# Neogenin 1 (NEO1) in Chlorocebus sabaeus [A0A0D9RNA9]

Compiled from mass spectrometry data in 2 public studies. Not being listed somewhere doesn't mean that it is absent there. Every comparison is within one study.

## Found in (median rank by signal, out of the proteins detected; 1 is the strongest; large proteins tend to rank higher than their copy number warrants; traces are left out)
Vero E6 cells	no. 2500 of 6100 (1 study)
COS-7 cells	no. 3100 of 7900 (1 study)
Vero E6 cells (Chlorocebus sabaeus with Severe acute respiratory syndrome coronavirus 2)	no. 4300 of 6100 (1 study)

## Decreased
SARS-CoV-2 infection (24 h) vs mock, in Vero E6 African green monkey kidney cells: 2.2-fold (n=3)